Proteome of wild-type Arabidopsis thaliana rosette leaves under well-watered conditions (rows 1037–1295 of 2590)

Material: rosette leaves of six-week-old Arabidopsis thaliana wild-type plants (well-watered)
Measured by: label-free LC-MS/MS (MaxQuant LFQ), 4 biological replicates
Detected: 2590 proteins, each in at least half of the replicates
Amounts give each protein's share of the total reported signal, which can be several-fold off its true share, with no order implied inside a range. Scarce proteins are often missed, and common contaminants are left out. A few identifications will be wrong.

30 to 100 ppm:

| gene | protein id | description |
| --- | --- | --- |
| AATP1 | Q39002 | ADP,ATP carrier protein 1, chloroplastic |
| ABC1K1 | Q8RWG1 | Protein ACTIVITY OF BC1 COMPLEX KINASE 1, chloroplastic |
| ABCB28 | Q8LPQ6 | ABC transporter B family member 28 |
| ABCC14 | Q9LZJ5 | ABC transporter C family member 14 |
| ACLA-1/ACLA-2 | Q9SGY2 | ATP-citrate synthase alpha chain protein 1 |
| ACO4 | Q06588 | 1-aminocyclopropane-1-carboxylate oxidase 4 |
| ACR12 | Q9LZ23 | ACT domain-containing protein ACR12 |
| ACX4 | Q96329 | Acyl-coenzyme A oxidase 4, peroxisomal |
| AGT2 | Q940M2 | Alanine--glyoxylate aminotransferase 2 homolog 1, mitochondrial |
| AHA2 | P19456 | ATPase 2, plasma membrane-type |
| AKHSDH1 | Q9SA18 | Bifunctional aspartokinase/homoserine dehydrogenase 1, chloroplastic |
| ALDH3I1 | Q8W033 | Aldehyde dehydrogenase family 3 member I1, chloroplastic |
| ALDH6B2 | Q0WM29 | Methylmalonate-semialdehyde dehydrogenase [acylating], mitochondrial |
| ALPHAC-AD/ALPHA-ADR | Q8LPK4 | AP-2 complex subunit alpha-2 |
| AMI1 | Q9FR37 | Amidase 1 |
| AOC4 | Q93ZC5 | Allene oxide cyclase 4, chloroplastic |
| APF2 | Q9LNJ3 | Aspartyl protease family protein 2 |
| ARD3/ARD2 | Q8W108 | Acireductone dioxygenase 3 |
| ARGAH1 | P46637 | Arginase 1, mitochondrial |
| ASP3 | P46644 | Aspartate aminotransferase 3, chloroplastic |
| At1g01170 | AT1G01170 | (thale cress) hypothetical protein |
| At1g01800 | AT1G01800 | NAD(P)-binding Rossmann-fold superfamily protein |
| At1g04040 | AT1G04040 | At1g04040/F21M11_2 |
| At1g04430 | Q940J9 | Probable methyltransferase PMT8 |
| At1g07750 | AT1G07750 | AT1G07750 protein |
| At1g17220 | Q9SHI1 | Translation initiation factor IF-2, chloroplastic |
| At1g18070 | AT1G18070 | T10F20.8 protein |
| At1g21680 | AT1G21680 | DPP6 N-terminal domain-like protein |
| At1g23130 | AT1G23130 | At1g23130/T26J12_10 |
| At1g29660 | Q9C7N5 | GDSL esterase/lipase At1g29660 |
| At1g30630 | Q9SA78 | Coatomer subunit epsilon-1 |
| At1g41830 | AT1G41830 | AT1G41830 protein |
| At1g42960 | AT1G42960 | Inner membrane localized protein |
| AT1G45201.2 | AT1G45201.2 |  |
| At1g47710 | Q9S7T8 | Serpin-ZX |
| AT1G48860.1 | AT1G48860.1 |  |
| AT1G51805.1 | AT1G51805.1 |  |
| At1g54500 | AT1G54500 | At1g54500/F20D21_31 |
| At1g55160 | AT1G55160 | WAS/WASL-interacting family protein |
| AT1G56050.1 | AT1G56050.1 |  |
| At1g56110 | AT1G56110 | Nucleolar protein 56 |
| At1g60420 | O80763 | Probable nucleoredoxin 1 |
| At1g60710 | Q93ZN2 | Probable aldo-keto reductase 4 |
| AT1G70770.2 | AT1G70770.2 |  |
| At1g72550 | Q9SGE9 | Phenylalanine--tRNA ligase beta subunit, cytoplasmic |
| AT1G74910.2 | AT1G74910.2 |  |
| At2g03510 | AT2G03510 | Expressed protein |
| At2g21390 | Q9SJT9 | Coatomer subunit alpha-2 |
| At2g21620 | AT2G21620 | (thale cress) hypothetical protein |
| At2g30620 | P26569 | Histone H1.2 |
| At2g30695 | AT2G30695 | peptidylprolyl isomerase |
| At2g30930 | AT2G30930 | Expressed protein |
| At2g31390/At1g06030/At1g06020 | Q9SID0 | Probable fructokinase-1 |
| At2g34250 | AT2G34250 | AT2G34250 protein |
| At2g35040 | AT2G35040 | MGS-like domain-containing protein |
| At2g35410 | AT2G35410 | Putative chloroplast RNA binding protein |
| At2g36145 | AT2G36145 | Expressed protein |
| At2g44050 | O80575 | 6,7-dimethyl-8-ribityllumazine synthase, chloroplastic |
| At2g44210 | AT2G44210 | At2g44210/F4I1.2 |
| At3g03100 | Q9M9M9 | Probable NADH dehydrogenase [ubiquinone] 1 alpha subcomplex subunit 12 |
| At3g28270 | Q9LHD9 | UPF0496 protein At3g28270 |
| At3g44620 | AT3G44620 | acid phosphatase |
| AT3G52230.1 | AT3G52230.1 |  |
| AT3G53750.1 | AT3G53750.1 |  |
| At3g56460 | AT3G56460 | Enoyl reductase (ER) domain-containing protein |
| At3g57050 | P53780 | Cystathionine beta-lyase, chloroplastic |
| AT3G63160.1 | AT3G63160.1 |  |
| At4g10320 | F4JLM5 | Isoleucine--tRNA ligase, cytoplasmic |
| At4g13780 | Q9SVN5 | Methionine--tRNA ligase, cytoplasmic |
| At4g16380 | AT4G16380 | Heavy metal transport/detoxification superfamily protein |
| At4g17830 | Q9C5C4 | Acetylornithine deacetylase |
| At4g22670 | Q93YR3 | FAM10 family protein At4g22670 |
| At4g24930 | Q9SW33 | Thylakoid lumenal 17.9 kDa protein, chloroplastic |
| At4g28706 | AT4G28706 | PfkB-like carbohydrate kinase family protein |
| AT4G29260.1 | AT4G29260.1 |  |
| At4g29480 | AT4G29480 | (thale cress) hypothetical protein |
| At4g31530 | AT4G31530 | NAD(P)-binding domain-containing protein |
| At4g36195 | AT4G36195 | Prolyl carboxypeptidase like protein |
| At5g01750 | Q9LZX1 | Protein LURP-one-related 15 |
| AT5G08570.1 | AT5G08570.1 |  |
| At5g11560 | AT5G11560 | ER membrane protein complex subunit 1 |
| At5g14590 | Q8LPJ5 | Isocitrate dehydrogenase [NADP], chloroplastic/mitochondrial |
| AT5G16660.2 | AT5G16660.2 |  |
| At5g19370 | Q93WI0 | Rhodanese-like/PpiC domain-containing protein 12, chloroplastic |
| At5g19440 | AT5G19440 | NAD-dependent epimerase/dehydratase domain-containing protein |
| At5g26710 | O82462 | Glutamate--tRNA ligase, cytoplasmic |
| At5g36230 | AT5G36230 | ARM repeat superfamily protein |
| At5g42100 | Q9FHX5 | Glucan endo-1,3-beta-glucosidase 10 |
| At5g42570 | AT5G42570 | Endoplasmic reticulum transmembrane protein |
| At5g42765 | AT5G42765 | Uncharacterized protein |
| At5g44720 | AT5G44720 | (thale cress) hypothetical protein |
| At5g47030 | Q96252 | ATP synthase subunit delta', mitochondrial |
| At5g47890 | Q9FIJ2 | NADH dehydrogenase [ubiquinone] 1 alpha subcomplex subunit 2 |
| At5g51010 | AT5G51010 | Rubredoxin-like superfamily protein |
| At5g52970 | Q9LVV5 | Thylakoid lumenal 15.0 kDa protein 2, chloroplastic |
| At5g53140 | Q94AT1 | Probable protein phosphatase 2C 76 |
| AT5G56350.1 | AT5G56350.1 |  |
| AT5G62700.1 | AT5G62700.1 |  |
| ATS1 | Q43307 | Glycerol-3-phosphate acyltransferase, chloroplastic |
| ATTI6 | O22869 | Defensin-like protein 197 |
| AXS2 | Q9SGE0 | UDP-D-apiose/UDP-D-xylose synthase 2 |
| BAG7 | Q9LVA0 | BAG family molecular chaperone regulator 7 |
| BETAB-AD | Q9SUS3 | Beta-adaptin-like protein B |
| BGAL2 | Q9LFA6 | Beta-galactosidase 2 |
| BIG3 | Q9LPC5 | Brefeldin A-inhibited guanine nucleotide-exchange protein 3 |
| BIG5 | F4IXW2 | Brefeldin A-inhibited guanine nucleotide-exchange protein 5 |
| BPA1 | Q9LFD5 | Binding partner of ACD11 1 |
| BTR1 | Q9LZ82 | Protein BTR1 |
| CARA | Q9LVW7 | Carbamoyl phosphate synthase small chain, chloroplastic |
| CCOAOMT1 | O49499 | Caffeoyl-CoA O-methyltransferase 1 |
| CCT2 | Q940P8 | T-complex protein 1 subunit beta |
| CCT5 | O04450 | T-complex protein 1 subunit epsilon |
| CGR2 | Q9M2Y6 | Probable pectin methylesterase CGR2 |
| CHLD | Q9SJE1 | Magnesium-chelatase subunit ChlD, chloroplastic |
| CINV1 | Q9LQF2 | Alkaline/neutral invertase CINV1 |
| CLPP5 | Q9S834 | ATP-dependent Clp protease proteolytic subunit 5, chloroplastic |
| CLPR1 | Q9XJ35 | ATP-dependent Clp protease proteolytic subunit-related protein 1, chloroplastic |
| CLPR2 | Q9XJ36 | ATP-dependent Clp protease proteolytic subunit-related protein 2, chloroplastic |
| CML13 | Q94AZ4 | Probable calcium-binding protein CML13 |
| CP31B | Q9FGS0 | RNA-binding protein CP31B, chloroplastic |
| CPN10 | P34893 | 10 kDa chaperonin, mitochondrial |
| CPN10-2 | O80504 | 10 kDa chaperonin 2, chloroplastic |
| CRT1 | O04151 | Calreticulin-1 |
| CXE12 | Q9SMN0 | Probable carboxylesterase 12 |
| CYP73A5 | P92994 | Trans-cinnamate 4-monooxygenase |
| CYP97C1 | Q6TBX7 | Carotene epsilon-monooxygenase, chloroplastic |
| DAPF | Q9LFG2 | Diaminopimelate epimerase, chloroplastic |
| DEGP8 | Q9LU10 | Protease Do-like 8, chloroplastic |
| DJ1B | Q9MAH3 | Protein DJ-1 homolog B |
| DJ1F | Q9M1G8 | DJ-1 protein homolog F |
| DPE1 | Q9LV91 | 4-alpha-glucanotransferase DPE1, chloroplastic/amyloplastic |
| EDD1 | Q8L785 | Glycine--tRNA ligase, chloroplastic/mitochondrial 2 |
| EMB1144 | P57720 | Chorismate synthase, chloroplastic |
| EMB2247 | F4KE63 | Valine--tRNA ligase, chloroplastic/mitochondrial 2 |
| EMB3003 | Q9C8P0 | Dihydrolipoyllysine-residue acetyltransferase component 5 of pyruvate dehydrogenase complex, chloroplastic |
| EMB3004 | Q9SQT8 | Bifunctional 3-dehydroquinate dehydratase/shikimate dehydrogenase, chloroplastic |
| ENODL19 | Q9STZ8 | Early nodulin-like protein 19 |
| FAH | Q8RW90 | Fumarylacetoacetase |
| FER3 | Q9LYN2 | Ferritin-3, chloroplastic |
| FPP7 | Q9SLN1 | Filament-like plant protein 7 |
| FTRC | Q9SJ89 | Ferredoxin-thioredoxin reductase catalytic chain, chloroplastic |
| GAMMACAL1 | Q9FMV1 | Gamma carbonic anhydrase-like 1, mitochondrial |
| GAPC2 | Q9FX54 | Glyceraldehyde-3-phosphate dehydrogenase GAPC2, cytosolic |
| GASA14 | Q9LFR3 | Gibberellin-regulated protein 14 |
| GATA | Q9LI77 | Glutamyl-tRNA(Gln) amidotransferase subunit A, chloroplastic/mitochondrial |
| GDI1 | Q96254 | Guanosine nucleotide diphosphate dissociation inhibitor 1 |
| GGT1 | Q8VYW6 | Glutathione hydrolase 1 |
| GLY3 | Q9C8L4 | Persulfide dioxygenase ETHE1 homolog, mitochondrial |
| GSL-OH | Q9SKK4 | Probable 2-oxoacid dependent dioxygenase |
| GSTF12 | Q9FE46 | Glutathione S-transferase F12 |
| GSTL2 | Q9M2W2 | Glutathione S-transferase L2, chloroplastic |
| GSTU17 | Q9FUS8 | Glutathione S-transferase U17 |
| HACL | Q9LF46 | 2-hydroxyacyl-CoA lyase |
| HCF164 | O23166 | Thioredoxin-like protein HCF164, chloroplastic |
| HEXO3 | Q8L7S6 | Beta-hexosaminidase 3 |
| HINT1 | Q8GUN2 | Adenylylsulfatase HINT1 |
| HIR2 | Q9CAR7 | Hypersensitive-induced response protein 2 |
| HISN4 | Q9SZ30 | Imidazole glycerol phosphate synthase hisHF, chloroplastic |
| HO1 | O48782 | Heme oxygenase 1, chloroplastic |
| HPCA1 | Q8GZ99 | Leucine-rich repeat receptor protein kinase HPCA1 |
| HSK | Q8L7R2 | Homoserine kinase |
| HSP70-9 | Q8GUM2 | Heat shock 70 kDa protein 9, mitochondrial |
| IAR4 | Q8H1Y0 | Pyruvate dehydrogenase E1 component subunit alpha-2, mitochondrial |
| ICR2 | Q9ZQC5 | Interactor of constitutive active ROPs 2, chloroplastic |
| IMPL1 | Q94F00 | Phosphatase IMPL1, chloroplastic |
| ISPE | O81014 | 4-diphosphocytidyl-2-C-methyl-D-erythritol kinase, chloroplastic |
| LACS9 | Q9CAP8 | Long chain acyl-CoA synthetase 9, chloroplastic |
| LECRK41 | O80939 | L-type lectin-domain containing receptor kinase IV.1 |
| LHCA6 | Q8LCQ4 | Photosystem I chlorophyll a/b-binding protein 6, chloroplastic |
| LIL3.2 | Q6NKS4 | Light-harvesting complex-like protein 3 isotype 2, chloroplastic |
| LPD2 | Q9M5K2 | Dihydrolipoyl dehydrogenase 2, mitochondrial |
| LSMT-L | Q9XI84 | [Fructose-bisphosphate aldolase]-lysine N-methyltransferase, chloroplastic |
| LTA3 | Q0WQF7 | Dihydrolipoyllysine-residue acetyltransferase component 1 of pyruvate dehydrogenase complex, mitochondrial |
| MES2 | O80476 | Methylesterase 2 |
| MFP2 | Q9ZPI5 | Peroxisomal fatty acid beta-oxidation multifunctional protein MFP2 |
| MIRO1 | Q8RXF8 | Mitochondrial Rho GTPase 1 |
| MPK3 | Q39023 | Mitogen-activated protein kinase 3 |
| NAD9 | Q95748 | NADH dehydrogenase [ubiquinone] iron-sulfur protein 3 |
| NAGK | Q9SCL7 | Acetylglutamate kinase, chloroplastic |
| ndhS | Q9T0A4 | NAD(P)H-quinone oxidoreductase subunit S, chloroplastic |
| NLP3 | Q8RUF8 | Omega-amidase, chloroplastic |
| NQR | Q9LK88 | NADPH:quinone oxidoreductase |
| NUDT7 | Q9SU14 | Nudix hydrolase 7 |
| OPR1/OPR2 | Q8LAH7 | 12-oxophytodienoate reductase 1 |
| OST3B | Q9SYB5 | Probable dolichyl-diphosphooligosaccharide--protein glycosyltransferase subunit 3B |
| OVA2 | Q8RXK8 | Isoleucine--tRNA ligase, chloroplastic/mitochondrial |
| OVA4 | Q8RXE9 | Tryptophan--tRNA ligase, chloroplastic/mitochondrial |
| OXP1 | Q9FIZ7 | 5-oxoprolinase 1 |
| PAA1 | O81146 | Proteasome subunit alpha type-6-A |
| PAB | Q94JY0 | Protein IN CHLOROPLAST ATPASE BIOGENESIS, chloroplastic |
| PAB8 | Q9FXA2 | Polyadenylate-binding protein 8 |
| PATL4 | Q94C59 | Patellin-4 |
| PBC1 | Q9XI05 | Proteasome subunit beta type-3-A |
| PBG1 | Q7DLR9 | Proteasome subunit beta type-4 |
| PCS1 | Q9S7Z3 | Glutathione gamma-glutamylcysteinyltransferase 1 |
| PFK1 | Q9M0F9 | ATP-dependent 6-phosphofructokinase 1 |
| PFP-BETA2 | F4JGR5 | Pyrophosphate--fructose 6-phosphate 1-phosphotransferase subunit beta 2 |
| PGD1 | Q9SH69 | 6-phosphogluconate dehydrogenase, decarboxylating 1, chloroplastic |
| PGIP2 | Q9M5J8 | Polygalacturonase inhibitor 2 |
| PHOT1 | O48963 | Phototropin-1 |
| PIFI | Q9LVZ5 | Protein POST-ILLUMINATION CHLOROPHYLL FLUORESCENCE INCREASE, chloroplastic |
| PIP | P93732 | Proline iminopeptidase |
| PIP2-2 | P43287 | Aquaporin PIP2-2 |
| PK | Q8W1X2 | Pyridoxal kinase |
| PLDDELTA | Q9C5Y0 | Phospholipase D delta |
| PMDH1 | O82399 | Malate dehydrogenase 1, peroxisomal |
| PME18 | Q1JPL7 | Pectinesterase/pectinesterase inhibitor 18 |
| PNSL4 | Q9SCY3 | Photosynthetic NDH subunit of lumenal location 4, chloroplastic |
| PP2A4/PP2A3 | P48578 | Serine/threonine-protein phosphatase PP2A-4 catalytic subunit |
| PP2AA3 | Q38951 | Serine/threonine-protein phosphatase 2A 65 kDa regulatory subunit A gamma isoform |
| PPT1 | Q8RXN3 | Phosphoenolpyruvate/phosphate translocator 1, chloroplastic |
| PRS4 | Q680A5 | Ribose-phosphate pyrophosphokinase 4 |
| PSB28 | Q8W0Y8 | Photosystem II reaction center PSB28 protein, chloroplastic |
| PYD1 | Q9LVI9 | Dihydropyrimidine dehydrogenase (NADP(+)), chloroplastic |
| PYRE-F | Q42586 | Uridine 5'-monophosphate synthase |
| RABD2C | Q9SEH3 | Ras-related protein RABD2c |
| REC1 | F4HS99 | Protein REDUCED CHLOROPLAST COVERAGE 1 |
| RPL10AB | P59230 | Large ribosomal subunit protein uL1y |
| rpl23-A | P61845 | Large ribosomal subunit protein uL23cz/uL23cy |
| RPL27B | Q8LCL3 | Large ribosomal subunit protein eL27y |
| RPL28 | O22795 | Large ribosomal subunit protein bL28c |
| RPL31 | Q9FWS4 | Large ribosomal subunit protein bL31c |
| RPN8A | O24412 | 26S proteasome non-ATPase regulatory subunit 7 homolog A |
| RPP8 | Q8W4J9 | Disease resistance protein RPP8 |
| RPS11C | P42733 | Small ribosomal subunit protein uS17x |
| rps12-A | P62126 | Small ribosomal subunit protein uS12cz/uS12cy |
| RPS15A | Q08112 | Small ribosomal subunit protein uS19u |
| RPS25E/RPS25A | Q9T029 | Small ribosomal subunit protein eS25w |
| RPS27A/RPS27B | O64650 | Small ribosomal subunit protein eS27z |
| RPS7A | Q9C514 | Small ribosomal subunit protein eS7z |
| SAM1 | P23686 | S-adenosylmethionine synthase 1 |
| SCPL42 | Q9FH05 | Serine carboxypeptidase-like 42 |
| SCPL46 | Q8VY01 | Serine carboxypeptidase-like 46 |
| SDH2-1/SDH2-2 | Q8LBZ7 | Succinate dehydrogenase [ubiquinone] iron-sulfur subunit 1, mitochondrial |
| SDH5 | Q9SX77 | Succinate dehydrogenase subunit 5, mitochondrial |
| SDH6 | Q941A6 | Succinate dehydrogenase subunit 6, mitochondrial |
| SDP6 | Q9SS48 | Glycerol-3-phosphate dehydrogenase SDP6, mitochondrial |
| SDRA | Q9S9W2 | Short-chain dehydrogenase/reductase SDRA |
| SHM3 | Q94JQ3 | Serine hydroxymethyltransferase 3, chloroplastic |
| SPDSYN1 | Q9ZUB3 | Spermidine synthase 1 |
| SSL4 | Q9SD07 | Protein STRICTOSIDINE SYNTHASE-LIKE 4 |
| STIC2 | O82230 | Nucleoid-associated protein At2g24020, chloroplastic |
| SYNO | O48593 | Asparagine--tRNA ligase, chloroplastic/mitochondrial |
| TAT | Q9LVY1 | Tyrosine aminotransferase |
| TGD2 | Q9LTR2 | Protein TRIGALACTOSYLDIACYLGLYCEROL 2, chloroplastic |
| TIF3F1 | O04202 | Eukaryotic translation initiation factor 3 subunit F |
| TIF3H1 | Q9C5Z2 | Eukaryotic translation initiation factor 3 subunit H |
| TIF3I1 | Q38884 | Eukaryotic translation initiation factor 3 subunit I |
| TMN3 | Q9ZPS7 | Transmembrane 9 superfamily member 3 |
| TOC159 | O81283 | Translocase of chloroplast 159, chloroplastic |
| TPC1 | Q94KI8 | Two pore calcium channel protein 1 |
| TPL | Q94AI7 | Protein TOPLESS |
| TSA1 | F4ICX9 | TSK-associating protein 1 |
| UGT79B2/UGT79B3 | Q9T080 | UDP-glycosyltransferase 79B2 |
| UP3 | Q9SIP1 | Stress-response A/B barrel domain-containing protein UP3 |
| VLN3 | O81645 | Villin-3 |
| VTE1 | Q94FY7 | Tocopherol cyclase, chloroplastic |
| XK2 | Q949W8 | Xylulose kinase 2 |
| YCF54 | Q9LVM3 | Protein YCF54, chloroplastic |